== At4g28940 (Phosphorylase superfamily protein), Arabidopsis thaliana [AT4G28940] ==

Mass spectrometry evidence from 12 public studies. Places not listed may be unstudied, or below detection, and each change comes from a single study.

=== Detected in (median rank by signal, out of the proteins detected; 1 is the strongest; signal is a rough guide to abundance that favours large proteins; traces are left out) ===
* root | no. 630 of 6600 (5 studies, 160 to 1100)
* seedling | no. 2200 of 5000 (6 studies, 980 to 3200)

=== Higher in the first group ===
* Arabidopsis thaliana Col-0 plants; carbon starvation vs control with carbon: 1.6× (n=4)
* Arabidopsis thaliana Col-0 plants; nitrogen starvation vs control with nitrogen: 4.5× (n=4)

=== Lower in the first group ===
* roots of Arabidopsis thaliana seedlings; 48 h phosphate resupply vs continued phosphate starvation: 1.7× (n=4)
* roots of Arabidopsis thaliana seedlings; G. diazotrophicus PAL5 volatiles (21 days) vs no volatiles: 1.5× (n=3)
* roots of 11-day-old Arabidopsis thaliana seedlings; 10 mM KNO3 vs 1 mM KNO3, in Col-0 wild type: 2.7× (n=4)
* roots of 11-day-old Arabidopsis thaliana seedlings; 10 mM KNO3 vs 1 mM KNO3, in anac mutant: 1.9× (n=3)
* seedlings of Arabidopsis thaliana Col-0; 150 mM NaCl for 2 days vs untreated, in Col-0: 1.8× (n=3)
* 12-day-old Arabidopsis thaliana seedlings; snap33-1 mutant vs wild type: 1.6× (n=3)
* shoots of Arabidopsis thaliana seedlings; 48 h phosphate resupply vs continued phosphate starvation: 3× (n=4)